## SPAC8E11.04c, Acyl-protein thioesterase 1 in Schizosaccharomyces pombe

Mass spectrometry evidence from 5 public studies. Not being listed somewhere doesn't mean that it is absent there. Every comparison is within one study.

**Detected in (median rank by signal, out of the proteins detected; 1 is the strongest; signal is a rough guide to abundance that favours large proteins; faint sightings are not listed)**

- cultured cells — no. 1400 of 2400 (3 studies, 1200 to 2200)

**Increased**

- phosphate-free medium for 8 h vs before starvation, in Schizosaccharomyces pombe whole-cell lysates: 1.3×
- phosphate-free medium for 12 h vs before starvation, in Schizosaccharomyces pombe whole-cell lysates: 1.3×
- phosphate starvation for 12 h vs phosphate-replete medium, in culture medium of Schizosaccharomyces pombe cells grown in defined synthetic medium for 12 h: 7.8× (n=3)